# Macaca fascicularis Density-regulated protein (DENR)

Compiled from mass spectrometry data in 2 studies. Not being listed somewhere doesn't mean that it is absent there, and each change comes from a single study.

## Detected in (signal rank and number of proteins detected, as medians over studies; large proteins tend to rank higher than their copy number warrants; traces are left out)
- cerebral cortex [#1500 of 5300 (1 study)]
- spinal cord [#1900 of 5200 (1 study)]

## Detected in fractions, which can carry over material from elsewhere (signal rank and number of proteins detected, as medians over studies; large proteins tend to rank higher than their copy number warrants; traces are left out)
- cerebral cortex, synaptosomes [#1400 of 7900 (1 study)]